Title: Proteome of cultured human Tig120 dermal fibroblasts [1-431 of 3454]

Tig120 is a human dermal fibroblast line grown in culture. Whole-cell digests were analysed in single runs without prefractionation, using a two-metre monolithic silica C18 capillary column for high-resolution peptide separation before tandem mass spectrometry. Proteins were identified by combining three search engines, and their amounts are estimated from spectral counts.

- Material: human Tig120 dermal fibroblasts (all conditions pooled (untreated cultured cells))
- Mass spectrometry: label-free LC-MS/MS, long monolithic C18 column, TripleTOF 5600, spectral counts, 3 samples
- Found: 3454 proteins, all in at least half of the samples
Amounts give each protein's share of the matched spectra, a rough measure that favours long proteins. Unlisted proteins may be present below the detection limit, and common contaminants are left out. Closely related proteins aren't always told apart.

Gene	Accession	Protein	Amount (%)
VIM	P08670	Vimentin	2.5
FN1	P02751	Fibronectin	1.4
PLEC	Q15149	Plectin	1.3
AHNAK	Q09666	Neuroblast differentiation-associated protein AHNAK	1.2
ACTG1	P63261	Actin, cytoplasmic 2	1
FLNA	P21333	Filamin-A	0.96
COL6A3	P12111	Collagen alpha-3(VI) chain	0.93
MYH9	P35579	Myosin-9	0.68
CLTC	Q00610	Clathrin heavy chain 1	0.57
DYNC1H1	Q14204	Cytoplasmic dynein 1 heavy chain 1	0.56
TLN1	Q9Y490	Talin-1	0.5
FASN	P49327	Fatty acid synthase	0.47
TUBB	P07437	Tubulin beta chain	0.46
ANXA2	P07355	Annexin A2	0.45
ANPEP	P15144	Aminopeptidase N	0.44
CALR	P27797	Calreticulin	0.43
PKM	P14618	Pyruvate kinase PKM	0.43
EEF2	P13639	Elongation factor 2	0.42
ENO1	P06733	Alpha-enolase	0.41
MYOF	Q9NZM1	Myoferlin	0.4
ACTN4	O43707	Alpha-actinin-4	0.39
P4HB	P07237	Protein disulfide-isomerase	0.35
IQGAP1	P46940	Ras GTPase-activating-like protein IQGAP1	0.35
LGALS1	P09382	Galectin-1	0.34
AHNAK2	Q8IVF2	Protein AHNAK2	0.34
HSPG2	P98160	Basement membrane-specific heparan sulfate proteoglycan core protein	0.33
TUBA1B	P68363	Tubulin alpha-1B chain	0.32
LRP1	Q07954	Prolow-density lipoprotein receptor-related protein 1	0.32
SPTAN1	Q13813	Spectrin alpha chain, non-erythrocytic 1	0.31
GAPDH	P04406	Glyceraldehyde-3-phosphate dehydrogenase	0.31
COL12A1	Q99715	Collagen alpha-1(XII) chain	0.31
LMNA	P02545	Prelamin-A/C	0.3
HSP90AB1	P08238	Heat shock protein HSP 90-beta	0.29
COL6A1	P12109	Collagen alpha-1(VI) chain	0.29
MVP	Q14764	Major vault protein	0.29
HSPA5	P11021	Endoplasmic reticulum chaperone BiP	0.28
COL1A1	P02452	Collagen alpha-1(I) chain	0.27
GANAB	Q14697	Neutral alpha-glucosidase AB	0.27
PDIA3	P30101	Protein disulfide-isomerase A3	0.27
SPTBN1	Q01082	Spectrin beta chain, non-erythrocytic 1	0.27
ANXA5	P08758	Annexin A5	0.26
EEF1A1	P68104	Elongation factor 1-alpha 1	0.26
VCL	P18206	Vinculin	0.25
HSPA8	P11142	Heat shock cognate 71 kDa protein	0.25
MAP1B	P46821	Microtubule-associated protein 1B	0.25
HSP90B1	P14625	Endoplasmin	0.24
SERPINH1	P50454	Serpin H1	0.24
FLNB	O75369	Filamin-B	0.22
FKBP10	Q96AY3	Peptidyl-prolyl cis-trans isomerase FKBP10	0.22
LDHA	P00338	L-lactate dehydrogenase A chain	0.22
VCP	P55072	Transitional endoplasmic reticulum ATPase	0.22
UBA1	P22314	Ubiquitin-like modifier-activating enzyme 1	0.21
FBLN2	P98095	Fibulin-2	0.21
THBS1	P07996	Thrombospondin-1	0.21
RNH1	P13489	Ribonuclease inhibitor	0.21
SND1	Q7KZF4	Staphylococcal nuclease domain-containing protein 1	0.21
COL1A2	P08123	Collagen alpha-2(I) chain	0.2
CAPN2	P17655	Calpain-2 catalytic subunit	0.2
MYO1C	O00159	Unconventional myosin-Ic	0.2
ALDOA	P04075	Fructose-bisphosphate aldolase A	0.2
ANXA6	P08133	Annexin A6	0.2
PRKDC	P78527	DNA-dependent protein kinase catalytic subunit	0.19
ACTN1	P12814	Alpha-actinin-1	0.19
MAP4	P27816	Microtubule-associated protein 4	0.19
DPYSL2	Q16555	Dihydropyrimidinase-related protein 2	0.18
TNC	P24821	Tenascin	0.18
ANXA1	P04083	Annexin A1	0.18
ATP5F1B	P06576	ATP synthase F(1) complex subunit beta, mitochondrial	0.18
ITGB1	P05556	Integrin beta-1	0.18
RRBP1	Q9P2E9	Ribosome-binding protein 1	0.18
ACLY	P53396	ATP-citrate synthase	0.17
CKAP4	Q07065	Cytoskeleton-associated protein 4	0.17
GCN1	Q92616	Stalled ribosome sensor GCN1	0.17
LRPPRC	P42704	Leucine-rich PPR motif-containing protein, mitochondrial	0.17
MME	P08473	Neprilysin	0.17
ATP5F1A	P25705	ATP synthase F(1) complex subunit alpha, mitochondrial	0.17
HSPD1	P10809	60 kDa heat shock protein, mitochondrial	0.17
MSN	P26038	Moesin	0.17
VAT1	Q99536	Synaptic vesicle membrane protein VAT-1 homolog	0.16
COPA	P53621	Coatomer subunit alpha	0.16
COL6A2	P12110	Collagen alpha-2(VI) chain	0.16
CALU	O43852	Calumenin	0.16
GSN	P06396	Gelsolin	0.16
AP2B1	P63010	AP-2 complex subunit beta	0.16
ESYT1	Q9BSJ8	Extended synaptotagmin-1	0.15
LMO7	Q8WWI1	LIM domain only protein 7	0.15
HDLBP	Q00341	Vigilin	0.15
PDIA6	Q15084	Protein disulfide-isomerase A6	0.15
HSP90AA1	P07900	Heat shock protein HSP 90-alpha	0.15
COPG1	Q9Y678	Coatomer subunit gamma-1	0.15
CAP1	Q01518	Adenylyl cyclase-associated protein 1	0.15
PPIA	P62937	Peptidyl-prolyl cis-trans isomerase A	0.15
CD109	Q6YHK3	CD109 antigen	0.15
CAND1	Q86VP6	Cullin-associated NEDD8-dissociated protein 1	0.14
EPRS1	P07814	Bifunctional glutamate/proline--tRNA ligase	0.14
RCN3	Q96D15	Reticulocalbin-3	0.14
CANX	P27824	Calnexin	0.14
EEF1G	P26641	Elongation factor 1-gamma	0.14
RPN2	P04844	Dolichyl-diphosphooligosaccharide--protein glycosyltransferase subunit 2	0.14
PLS3	P13797	Plastin-3	0.14
EEA1	Q15075	Early endosome antigen 1	0.14
VDAC1	P21796	Non-selective voltage-gated ion channel VDAC1	0.14
HSPA1A	P0DMV8	Heat shock 70 kDa protein 1A	0.13
PLIN3	O60664	Perilipin-3	0.13
MYO1D	O94832	Unconventional myosin-Id	0.13
TKT	P29401	Transketolase	0.13
CFL1	P23528	Cofilin-1	0.13
RPN1	P04843	Dolichyl-diphosphooligosaccharide--protein glycosyltransferase subunit 1	0.13
PDIA4	P13667	Protein disulfide-isomerase A4	0.13
MYH10	P35580	Myosin-10	0.13
MAP1A	P78559	Microtubule-associated protein 1A	0.13
CALD1	Q05682	Caldesmon	0.13
CLIC4	Q9Y696	Chloride intracellular channel protein 4	0.13
WDR1	O75083	WD repeat-containing protein 1	0.13
HNRNPK	P61978	Heterogeneous nuclear ribonucleoprotein K	0.13
UGGT1	Q9NYU2	UDP-glucose:glycoprotein glucosyltransferase 1	0.13
EIF4A1	P60842	Eukaryotic initiation factor 4A-I	0.13
ARF1	P84077	ADP-ribosylation factor 1	0.13
PDCD6IP	Q8WUM4	Programmed cell death 6-interacting protein	0.12
GDI2	P50395	Rab GDP dissociation inhibitor beta	0.12
HADHA	P40939	Trifunctional enzyme subunit alpha, mitochondrial	0.12
MRC2	Q9UBG0	C-type mannose receptor 2	0.12
TAGLN2	P37802	Transgelin-2	0.12
RTN4	Q9NQC3	Reticulon-4	0.12
HSPA9	P38646	Stress-70 protein, mitochondrial	0.12
HSPB1	P04792	Heat shock protein beta-1	0.12
CYB5R3	P00387	NADH-cytochrome b5 reductase 3	0.12
FKBP9	O95302	Peptidyl-prolyl cis-trans isomerase FKBP9	0.12
PFN1	P07737	Profilin-1	0.11
AARS1	P49588	Alanine--tRNA ligase, cytoplasmic	0.11
MDH2	P40926	Malate dehydrogenase, mitochondrial	0.11
EHD2	Q9NZN4	EH domain-containing protein 2	0.11
TPM4	P67936	Tropomyosin alpha-4 chain	0.11
XRCC5	P13010	X-ray repair cross-complementing protein 5	0.11
TPI1	P60174	Triosephosphate isomerase	0.11
UGDH	O60701	UDP-glucose 6-dehydrogenase	0.11
FSCN1	Q16658	Fascin	0.11
CTSB	P07858	Cathepsin B	0.11
YWHAZ	P63104	14-3-3 protein zeta/delta	0.11
ACTR3	P61158	Actin-related protein 3	0.11
AP2A1	O95782	AP-2 complex subunit alpha-1	0.11
RPS4X	P62701	Small ribosomal subunit protein eS4, X isoform	0.11
PLOD1	Q02809	Procollagen-lysine,2-oxoglutarate 5-dioxygenase 1	0.11
RCN1	Q15293	Reticulocalbin-1	0.11
RPL6	Q02878	Large ribosomal subunit protein eL6	0.11
HSPA4	P34932	Heat shock 70 kDa protein 4	0.11
IARS1	P41252	Isoleucine--tRNA ligase, cytoplasmic	0.11
HK1	P19367	Hexokinase-1	0.11
NT5E	P21589	5'-nucleotidase	0.11
TUBB3	Q13509	Tubulin beta-3 chain	0.11
RACK1	P63244	Small ribosomal subunit protein RACK1	0.1
DPP4	P27487	Dipeptidyl peptidase 4	0.1
ATP2A2	P16615	Sarcoplasmic/endoplasmic reticulum calcium ATPase 2	0.1
SEC31A	O94979	Protein transport protein Sec31A	0.1
ATP1A1	P05023	Sodium/potassium-transporting ATPase subunit alpha-1	0.1
DHX9	Q08211	ATP-dependent RNA helicase A	0.1
TXNRD1	Q16881	Thioredoxin reductase 1, cytoplasmic	0.1
PGM1	P36871	Phosphoglucomutase-1	0.1
NOMO2	Q5JPE7	BOS complex subunit NOMO2	0.1
RHOA	P61586	Transforming protein RhoA	0.1
CAPN1	P07384	Calpain-1 catalytic subunit	0.1
PGK1	P00558	Phosphoglycerate kinase 1	0.1
UTRN	P46939	Utrophin	0.1
RAB7A	P51149	Ras-related protein Rab-7a	0.1
CCT7	Q99832	T-complex protein 1 subunit eta	0.1
SEPTIN11	Q9NVA2	Septin-11	0.099
TCP1	P17987	T-complex protein 1 subunit alpha	0.098
GBE1	Q04446	1,4-alpha-glucan-branching enzyme	0.098
GARS1	P41250	Glycine--tRNA ligase	0.098
IPO5	O00410	Importin-5	0.097
CCT8	P50990	T-complex protein 1 subunit theta	0.097
RPL4	P36578	Large ribosomal subunit protein uL4	0.096
SYNCRIP	O60506	Heterogeneous nuclear ribonucleoprotein Q	0.096
RPS3	P23396	Small ribosomal subunit protein uS3	0.096
PRDX1	Q06830	Peroxiredoxin-1	0.096
COPB2	P35606	Coatomer subunit beta'	0.095
NPEPPS	P55786	Puromycin-sensitive aminopeptidase	0.095
RARS1	P54136	Arginine--tRNA ligase, cytoplasmic	0.095
AKAP12	Q02952	A-kinase anchor protein 12	0.095
VPS35	Q96QK1	Vacuolar protein sorting-associated protein 35	0.092
XRCC6	P12956	X-ray repair cross-complementing protein 6	0.092
PRDX6	P30041	Peroxiredoxin-6	0.092
G6PD	P11413	Glucose-6-phosphate 1-dehydrogenase	0.092
PTBP1	P26599	Polypyrimidine tract-binding protein 1	0.092
HSD17B4	P51659	Peroxisomal multifunctional enzyme type 2	0.091
STAT1	P42224	Signal transducer and activator of transcription 1-alpha/beta	0.091
GBA1	P04062	Lysosomal acid glucosylceramidase	0.09
RPLP0	P05388	Large ribosomal subunit protein uL10	0.09
ANXA4	P09525	Annexin A4	0.09
CCT5	P48643	T-complex protein 1 subunit epsilon	0.09
DDX3X	O00571	ATP-dependent RNA helicase DDX3X	0.09
KPNB1	Q14974	Importin subunit beta-1	0.089
SEC23A	Q15436	Protein transport protein Sec23A	0.089
SOD2	P04179	Superoxide dismutase [Mn], mitochondrial	0.089
HSPB6	O14558	Heat shock protein beta-6	0.088
SQOR	Q9Y6N5	Sulfide:quinone oxidoreductase, mitochondrial	0.088
RPL7A	P62424	Large ribosomal subunit protein eL8	0.088
TXNDC5	Q8NBS9	Thioredoxin domain-containing protein 5	0.088
PPP1CA	P62136	Serine/threonine-protein phosphatase PP1-alpha catalytic subunit	0.087
NIBAN2	Q96TA1	Protein Niban 2	0.087
SEPTIN7	Q16181	Septin-7	0.087
CLIC1	O00299	Chloride intracellular channel protein 1	0.087
ASPH	Q12797	Aspartyl/asparaginyl beta-hydroxylase	0.086
ATIC	P31939	Bifunctional purine biosynthesis protein ATIC	0.086
PGD	P52209	6-phosphogluconate dehydrogenase, decarboxylating	0.086
HNRNPA2B1	P22626	Heterogeneous nuclear ribonucleoproteins A2/B1	0.086
P4HA1	P13674	Prolyl 4-hydroxylase subunit alpha-1	0.086
VARS1	P26640	Valine--tRNA ligase	0.085
UBR4	Q5T4S7	E3 ubiquitin-protein ligase UBR4	0.085
PLOD3	O60568	Multifunctional procollagen lysine hydroxylase and glycosyltransferase LH3	0.085
GNAI2	P04899	Guanine nucleotide-binding protein G(i) subunit alpha-2	0.085
EMILIN1	Q9Y6C2	EMILIN-1	0.085
ACTR1A	P61163	Alpha-centractin	0.085
SEPTIN9	Q9UHD8	Septin-9	0.085
ARPC2	O15144	Actin-related protein 2/3 complex subunit 2	0.085
ATL3	Q6DD88	Atlastin-3	0.084
PPP2R1A	P30153	Serine/threonine-protein phosphatase 2A 65 kDa regulatory subunit A alpha isoform	0.084
NCL	P19338	Nucleolin	0.084
CDC42	P60953	Cell division control protein 42 homolog	0.083
RPS2	P15880	Small ribosomal subunit protein uS5	0.083
PPIB	P23284	Peptidyl-prolyl cis-trans isomerase B	0.083
TAGLN	Q01995	Transgelin	0.083
PSMD2	Q13200	26S proteasome non-ATPase regulatory subunit 2	0.083
FBLN1	P23142	Fibulin-1	0.082
INF2	Q27J81	Inverted formin-2	0.082
ITGA2	P17301	Integrin alpha-2	0.082
ACO1	P21399	Cytoplasmic aconitate hydratase	0.082
ITGAV	P06756	Integrin alpha-V	0.082
KIF5B	P33176	Kinesin-1 heavy chain	0.081
GSTO1	P78417	Glutathione S-transferase omega-1	0.081
MTHFD1	P11586	C-1-tetrahydrofolate synthase, cytoplasmic	0.081
DDOST	P39656	Dolichyl-diphosphooligosaccharide--protein glycosyltransferase 48 kDa subunit	0.081
CCT4	P50991	T-complex protein 1 subunit delta	0.08
USP5	P45974	Ubiquitin carboxyl-terminal hydrolase 5	0.08
CORO1C	Q9ULV4	Coronin-1C	0.08
ACADVL	P49748	Very long-chain specific acyl-CoA dehydrogenase, mitochondrial	0.08
RPSA	P08865	Small ribosomal subunit protein uS2	0.08
PCYOX1	Q9UHG3	Prenylcysteine oxidase 1	0.08
DDX1	Q92499	ATP-dependent RNA helicase DDX1	0.08
GLUD1	P00367	Glutamate dehydrogenase 1, mitochondrial	0.079
SERPINE2	P07093	Glia-derived nexin	0.079
PEBP1	P30086	Phosphatidylethanolamine-binding protein 1	0.079
ZYX	Q15942	Zyxin	0.079
ATP6V1B2	P21281	V-type proton ATPase subunit B, brain isoform	0.079
KTN1	Q86UP2	Kinectin	0.078
PTGIS	Q16647	Prostacyclin synthase	0.077
CBR1	P16152	Carbonyl reductase [NADPH] 1	0.077
ATP2B4	P23634	Plasma membrane calcium-transporting ATPase 4	0.077
FAP	Q12884	Prolyl endopeptidase FAP	0.077
GPI	P06744	Glucose-6-phosphate isomerase	0.077
TUFM	P49411	Elongation factor Tu, mitochondrial	0.077
SLC25A5	P05141	ADP/ATP translocase 2	0.077
CTNNA1	P35221	Catenin alpha-1	0.076
ARHGAP1	Q07960	Rho GTPase-activating protein 1	0.076
VDAC2	P45880	Non-selective voltage-gated ion channel VDAC2	0.076
PGAM1	P18669	Phosphoglycerate mutase 1	0.076
TFRC	P02786	Transferrin receptor protein 1	0.076
ATP6V1A	P38606	V-type proton ATPase catalytic subunit A	0.075
IPO7	O95373	Importin-7	0.075
CTSD	P07339	Cathepsin D	0.075
RNPEP	Q9H4A4	Aminopeptidase B	0.075
CAVIN1	Q6NZI2	Caveolae-associated protein 1	0.075
LRRC59	Q96AG4	Leucine-rich repeat-containing protein 59	0.074
QARS1	P47897	Glutamine--tRNA ligase	0.074
PSAP	P07602	Prosaposin	0.074
HYOU1	Q9Y4L1	Hypoxia up-regulated protein 1	0.074
EEF1D	P29692	Elongation factor 1-delta	0.074
EIF4G1	Q04637	Eukaryotic translation initiation factor 4 gamma 1	0.074
SOD1	P00441	Superoxide dismutase [Cu-Zn]	0.074
DCTN1	Q14203	Dynactin subunit 1	0.073
MYO1B	O43795	Unconventional myosin-Ib	0.073
CCT3	P49368	T-complex protein 1 subunit gamma	0.073
CCT2	P78371	T-complex protein 1 subunit beta	0.073
YARS1	P54577	Tyrosine--tRNA ligase, cytoplasmic	0.072
GSTP1	P09211	Glutathione S-transferase P	0.072
EIF3A	Q14152	Eukaryotic translation initiation factor 3 subunit A	0.072
PCBP1	Q15365	Poly(rC)-binding protein 1	0.072
H4C1	P62805	Histone H4	0.072
HNRNPA1	P09651	Heterogeneous nuclear ribonucleoprotein A1	0.071
CNN3	Q15417	Calponin-3	0.071
PSMD1	Q99460	26S proteasome non-ATPase regulatory subunit 1	0.071
S100A11	P31949	Protein S100-A11	0.071
TGFBI	Q15582	Transforming growth factor-beta-induced protein ig-h3	0.071
DSTN	P60981	Destrin	0.071
CCT6A	P40227	T-complex protein 1 subunit zeta	0.071
P4HA2	O15460	Prolyl 4-hydroxylase subunit alpha-2	0.071
CAPNS1	P04632	Calpain small subunit 1	0.07
EIF3B	P55884	Eukaryotic translation initiation factor 3 subunit B	0.07
CTTN	Q14247	Src substrate cortactin	0.07
ERP29	P30040	Endoplasmic reticulum resident protein 29	0.07
TARS1	P26639	Threonine--tRNA ligase 1, cytoplasmic	0.069
PGRMC1	O00264	Membrane-associated progesterone receptor component 1	0.068
RPS8	P62241	Small ribosomal subunit protein eS8	0.068
HNRNPU	Q00839	Heterogeneous nuclear ribonucleoprotein U	0.068
GFPT1	Q06210	Glutamine--fructose-6-phosphate aminotransferase [isomerizing] 1	0.068
RAB1A	P62820	Ras-related protein Rab-1A	0.068
LDHB	P07195	L-lactate dehydrogenase B chain	0.068
LARS1	Q9P2J5	Leucine--tRNA ligase, cytoplasmic	0.068
NUCB1	Q02818	Nucleobindin-1	0.068
TMEM43	Q9BTV4	Transmembrane protein 43	0.068
MATR3	P43243	Matrin-3	0.067
OGDH	Q02218	2-oxoglutarate dehydrogenase complex component E1	0.067
SNRNP200	O75643	U5 small nuclear ribonucleoprotein 200 kDa helicase	0.067
CSE1L	P55060	Exportin-2	0.067
YWHAQ	P27348	14-3-3 protein theta	0.066
LIMA1	Q9UHB6	LIM domain and actin-binding protein 1	0.066
SET	Q01105	Protein SET	0.066
CTSK	P43235	Cathepsin K	0.065
PRDX5	P30044	Peroxiredoxin-5, mitochondrial	0.065
TNPO1	Q92973	Transportin-1	0.065
COMT	P21964	Catechol O-methyltransferase	0.065
H3C1	P68431	Histone H3.1	0.065
SHMT2	P34897	Serine hydroxymethyltransferase, mitochondrial	0.065
COPB1	P53618	Coatomer subunit beta	0.065
PHB1	P35232	Prohibitin 1	0.064
PRDX4	Q13162	Peroxiredoxin-4	0.064
MARCKS	P29966	Myristoylated alanine-rich C-kinase substrate	0.064
PABPC1	P11940	Polyadenylate-binding protein 1	0.064
DST	Q03001	Dystonin	0.063
ARCN1	P48444	Coatomer subunit delta	0.063
PYGB	P11216	Glycogen phosphorylase, brain form	0.063
EHD1	Q9H4M9	EH domain-containing protein 1	0.063
PHB2	Q99623	Prohibitin-2	0.062
CAV1	Q03135	Caveolin-1	0.062
UCHL1	P09936	Ubiquitin carboxyl-terminal hydrolase isozyme L1	0.062
PAPSS2	O95340	Bifunctional 3'-phosphoadenosine 5'-phosphosulfate synthase 2	0.062
LASP1	Q14847	LIM and SH3 domain protein 1	0.062
ERO1A	Q96HE7	ERO1-like protein alpha	0.062
EPHX1	P07099	Epoxide hydrolase 1	0.062
DDB1	Q16531	DNA damage-binding protein 1	0.062
EIF5A	P63241	Eukaryotic translation initiation factor 5A-1	0.062
RPL3	P39023	Large ribosomal subunit protein uL3	0.062
ACO2	Q99798	Aconitate hydratase, mitochondrial	0.062
RPL7	P18124	Large ribosomal subunit protein uL30	0.062
DDX39B	Q13838	Spliceosome RNA helicase DDX39B	0.061
MACF1	Q9UPN3	Microtubule-actin cross-linking factor 1, isoforms 1/2/3/4/5	0.061
DDX5	P17844	Probable ATP-dependent RNA helicase DDX5	0.061
GOT2	P00505	Aspartate aminotransferase, mitochondrial	0.061
MYL12A	P19105	Myosin regulatory light chain 12A	0.061
CNP	P09543	2',3'-cyclic-nucleotide 3'-phosphodiesterase	0.061
NSF	P46459	Vesicle-fusing ATPase	0.06
YWHAE	P62258	14-3-3 protein epsilon	0.06
IARS2	Q9NSE4	Isoleucine--tRNA ligase, mitochondrial	0.06
ALDH18A1	P54886	Delta-1-pyrroline-5-carboxylate synthase	0.06
ILF3	Q12906	Interleukin enhancer-binding factor 3	0.06
APEX1	P27695	DNA repair nuclease/redox regulator APEX1	0.06
LMNB1	P20700	Lamin-B1	0.06
DPYSL3	Q14195	Dihydropyrimidinase-related protein 3	0.06
HSPH1	Q92598	Heat shock protein 105 kDa	0.06
PYGL	P06737	Glycogen phosphorylase, liver form	0.06
PRKCSH	P14314	Glucosidase 2 subunit beta	0.059
OAT	P04181	Ornithine aminotransferase, mitochondrial	0.059
RECK	O95980	Reversion-inducing cysteine-rich protein with Kazal motifs	0.059
CAPG	P40121	Macrophage-capping protein	0.059
RAP1B	P61224	Ras-related protein Rap-1b	0.059
SNX9	Q9Y5X1	Sorting nexin-9	0.059
HUWE1	Q7Z6Z7	E3 ubiquitin-protein ligase HUWE1	0.059
H2BC5	P58876	Histone H2B type 1-D	0.059
RPS7	P62081	Small ribosomal subunit protein eS7	0.059
FLII	Q13045	Protein flightless-1 homolog	0.058
NME2	P22392	Nucleoside diphosphate kinase B	0.058
IMMT	Q16891	MICOS complex subunit MIC60	0.058
EIF3L	Q9Y262	Eukaryotic translation initiation factor 3 subunit L	0.058
GLS	O94925	Glutaminase kidney isoform, mitochondrial	0.058
GPNMB	Q14956	Transmembrane glycoprotein NMB	0.058
UPF1	Q92900	Regulator of nonsense transcripts 1	0.057
ALDH9A1	P49189	4-trimethylaminobutyraldehyde dehydrogenase	0.057
DNAJC13	O75165	DnaJ homolog subfamily C member 13	0.057
FHL2	Q14192	Four and a half LIM domains protein 2	0.057
CSPG4	Q6UVK1	Chondroitin sulfate proteoglycan 4	0.057
CS	O75390	Citrate synthase, mitochondrial	0.057
HNRNPC	P07910	Heterogeneous nuclear ribonucleoproteins C1/C2	0.057
TPP2	P29144	Tripeptidyl-peptidase 2	0.057
PGLS	O95336	6-phosphogluconolactonase	0.057
ARL8B	Q9NVJ2	ADP-ribosylation factor-like protein 8B	0.057
CAPZA1	P52907	F-actin-capping protein subunit alpha-1	0.057
CALM1	P0DP23	Calmodulin-1	0.057
ADD1	P35611	Alpha-adducin	0.056
RPLP1	P05386	Large ribosomal subunit protein P1	0.056
EEF1B2	P24534	Elongation factor 1-beta	0.056
WARS1	P23381	Tryptophan--tRNA ligase, cytoplasmic	0.056
SCARB2	Q14108	Lysosome membrane protein 2	0.056
PRDX2	P32119	Peroxiredoxin-2	0.056
MARS1	P56192	Methionine--tRNA ligase, cytoplasmic	0.056
DNM1L	O00429	Dynamin-1-like protein	0.056
HNRNPM	P52272	Heterogeneous nuclear ribonucleoprotein M	0.056
PCOLCE	Q15113	Procollagen C-endopeptidase enhancer 1	0.056
NPM1	P06748	Nucleophosmin	0.056
RPS3A	P61247	Small ribosomal subunit protein eS1	0.055
CNDP2	Q96KP4	Cytosolic non-specific dipeptidase	0.055
ALDH1L2	Q3SY69	Mitochondrial 10-formyltetrahydrofolate dehydrogenase	0.055
PA2G4	Q9UQ80	Proliferation-associated protein 2G4	0.055
UQCRC1	P31930	Cytochrome b-c1 complex subunit 1, mitochondrial	0.055
TUBB6	Q9BUF5	Tubulin beta-6 chain	0.055
ARPC1B	O15143	Actin-related protein 2/3 complex subunit 1B	0.055
RPS9	P46781	Small ribosomal subunit protein uS4	0.055
ETFA	P13804	Electron transfer flavoprotein subunit alpha, mitochondrial	0.055
THY1	P04216	Thy-1 membrane glycoprotein	0.055
SQSTM1	Q13501	Sequestosome-1	0.055
PRKAR1A	P10644	cAMP-dependent protein kinase type I-alpha regulatory subunit	0.055
MYL6	P60660	Myosin light polypeptide 6	0.055
LGALS3	P17931	Galectin-3	0.054
USO1	O60763	General vesicular transport factor p115	0.054
ARHGDIA	P52565	Rho GDP-dissociation inhibitor 1	0.054
ATP2B1	P20020	Plasma membrane calcium-transporting ATPase 1	0.054
EIF2S3	P41091	Eukaryotic translation initiation factor 2 subunit 3	0.054
ERP44	Q9BS26	Endoplasmic reticulum resident protein 44	0.054
TXN	P10599	Thioredoxin	0.054
BASP1	P80723	Brain acid soluble protein 1	0.054
COPE	O14579	Coatomer subunit epsilon	0.054
HEXB	P07686	Beta-hexosaminidase subunit beta	0.054
SEPTIN2	Q15019	Septin-2	0.054
CAPZB	P47756	F-actin-capping protein subunit beta	0.053
CAST	P20810	Calpastatin	0.053
BZW1	Q7L1Q6	eIF5-mimic protein 2	0.053
AP1B1	Q10567	AP-1 complex subunit beta-1	0.053
AKR1C1	Q04828	Aldo-keto reductase family 1 member C1	0.053
TNKS1BP1	Q9C0C2	182 kDa tankyrase-1-binding protein	0.053
PARK7	Q99497	Parkinson disease protein 7	0.053
ETF1	P62495	Eukaryotic peptide chain release factor subunit 1	0.053
ILF2	Q12905	Interleukin enhancer-binding factor 2	0.053
PSMC2	P35998	26S proteasome regulatory subunit 7	0.053
IDH1	O75874	Isocitrate dehydrogenase [NADP] cytoplasmic	0.052
MTDH	Q86UE4	Protein LYRIC	0.052
RPS11	P62280	Small ribosomal subunit protein uS17	0.052
HNRNPH1	P31943	Heterogeneous nuclear ribonucleoprotein H	0.052
RPL12	P30050	Large ribosomal subunit protein uL11	0.052
CYFIP1	Q7L576	Cytoplasmic FMR1-interacting protein 1	0.052
RPS5	P46782	Small ribosomal subunit protein uS7	0.052
STOML2	Q9UJZ1	Stomatin-like protein 2, mitochondrial	0.052
RSU1	Q15404	Ras suppressor protein 1	0.052

Vimentin and fibronectin lead the list, and several collagens (VI, XII and I) and the basement-membrane proteoglycan perlecan also appear, as expected for matrix-producing fibroblasts. Proteins that fold and modify collagen in the endoplasmic reticulum, such as the collagen chaperone serpin H1, FKBP10 and protein disulfide-isomerase, also rank high. Spectral counts favour very large proteins, which helps explain why plectin, AHNAK and dynein heavy chain rank so high.